natb-1 (N-terminal AceTyltransferase B (NatB) complex, catalytic subunit, homolog) in Caenorhabditis elegans

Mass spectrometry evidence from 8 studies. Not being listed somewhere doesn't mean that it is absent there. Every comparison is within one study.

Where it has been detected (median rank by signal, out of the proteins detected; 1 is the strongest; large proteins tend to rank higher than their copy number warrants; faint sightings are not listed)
whole body [#2000 of 5200 (2 studies, 760 to 3300)]
young adult [#2000 of 4900 (1 study)]
gonad [#1800 of 2500 (1 study)]
whole organism [#2600 of 5200 (2 studies, 1900 to 3400)]
whole animal [#3600 of 6000 (1 study)]

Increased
day 15 vs day 1 of adulthood, wild type, in whole adult C. elegans worms: 2.1x (n=4)

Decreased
daf-2(e1370) vs wild type, both at day 15 of adulthood, in whole adult C. elegans worms: 2.3x (n=4)

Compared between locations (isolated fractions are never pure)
gonad vs intestine, tissue pooled from five worms, in Caenorhabditis elegans: 2.8x higher (n=4)